Title: Fibrillin-1 (A0A384MDM4) in Homo sapiens

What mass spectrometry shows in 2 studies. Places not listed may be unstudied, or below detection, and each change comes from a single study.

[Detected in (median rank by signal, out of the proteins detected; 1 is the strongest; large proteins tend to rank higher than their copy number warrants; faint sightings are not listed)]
* gingival fibroblasts (Homo sapiens with Human alphaherpesvirus 1): #1700 of 5200 (1 study)

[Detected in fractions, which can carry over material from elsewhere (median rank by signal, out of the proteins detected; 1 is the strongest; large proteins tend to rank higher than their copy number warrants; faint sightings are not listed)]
* RPE-1 cells, culture medium: #3 of 410 (1 study)

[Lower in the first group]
* human gingival fibroblasts cultured in vitro | HSV-1 infection 36 h vs 0 h | 1.9-fold (n=3)
* human gingival fibroblasts cultured in vitro | HSV-1 infection 48 h vs 0 h | 1.7-fold (n=3)